## CCR4-NOT transcription complex subunit 11 (ntl-11) in Caenorhabditis elegans [Q9NA34]

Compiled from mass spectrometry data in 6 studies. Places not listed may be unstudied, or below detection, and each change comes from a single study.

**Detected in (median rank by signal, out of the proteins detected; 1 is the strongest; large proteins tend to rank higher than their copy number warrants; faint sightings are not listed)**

gonad  rank 1800 of 2700 (1 study)
whole animal  rank 2600 of 5200 (2 studies, 2000 to 3300)
young adult  rank 3400 of 5400 (1 study)
whole organism  rank 3600 of 5300 (1 study)

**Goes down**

UV-B (60 mJ/cm2, 6 h) vs mock treatment [whole L1 larvae of Caenorhabditis elegans (wild type N2)]: 2.5x (n=5)
UV-B (60 mJ/cm2, 6 h) vs mock treatment [whole L1 larvae of Caenorhabditis elegans lin-52(n771) mutants]: 2.1x (n=5)